**CG5356 – U6 snRNA-associated Sm-like protein LSm4, Drosophila melanogaster**

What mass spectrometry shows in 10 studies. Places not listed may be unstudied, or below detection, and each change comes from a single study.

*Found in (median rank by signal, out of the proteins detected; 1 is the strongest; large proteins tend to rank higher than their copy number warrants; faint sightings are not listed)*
  S2 cells (Drosophila melanogaster with Cricket paralysis virus): rank 760 of 1400 (1 study)
  S2 cells: rank 810 of 1400 (1 study)
  S2R+ cells: rank 1800 of 4200 (1 study)
  head: rank 2000 of 5300 (3 studies, 2000 to 2600)
  testis: rank 2400 of 5700 (1 study)
  larva: rank 2800 of 5100 (2 studies, 2400 to 3300)
  prepupa: rank 3300 of 6900 (1 study)

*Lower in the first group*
  P. entomophila infection (16 h) vs uninfected — dissected guts of adult female Drosophila melanogaster — 1.7× (n=5)
  heterozygous dilp1 mutation vs mtDNA mutator alone — whole third instar Drosophila melanogaster larvae — 1.7× (n=4)

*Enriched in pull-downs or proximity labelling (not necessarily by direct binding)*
  5' cap0 dsRNA vs 5' hydroxyl dsRNA — nucleic acid affinity pull-downs from lysates of whole Drosophila melanogaster flies — 3.4× (n=3)